== Gallus gallus Actin like 6A (ACTL6A) ==

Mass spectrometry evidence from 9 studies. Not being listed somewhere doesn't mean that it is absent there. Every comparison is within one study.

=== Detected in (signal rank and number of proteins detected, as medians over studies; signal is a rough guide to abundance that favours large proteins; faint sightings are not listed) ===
midbrain [no. 260 of 5800 (1 study)]
chondrogenic micromass culture [no. 460 of 5900 (1 study)]
bursa of Fabricius (Gallus gallus with Reticuloendotheliosis virus) [no. 580 of 5600 (1 study)]
DT40 cells [no. 880 of 5100 (2 studies, 790 to 970)]
brain [no. 1300 of 6300 (1 study)]
embryonic fibroblasts [no. 1100 of 2300 (1 study)]
liver [no. 2200 of 5300 (1 study)]

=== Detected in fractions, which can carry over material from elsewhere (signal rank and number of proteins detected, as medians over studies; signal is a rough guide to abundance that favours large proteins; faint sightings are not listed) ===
DT40 cells, chromatin [no. 390 of 4200 (1 study)]

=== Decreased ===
day 15 vs day 1 of chondrogenic culture, in chondrogenic micromass cultures from chicken embryonic limb bud chondroprogenitor cells: 1.8-fold (n=3)

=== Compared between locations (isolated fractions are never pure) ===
migrasomes (collagen) vs cell body, in Gallus gallus embryo cells: 1.9-fold lower (n=3)
migrasomes (trypsin) vs cell body, in Gallus gallus embryo cells: 2.1-fold lower (n=2)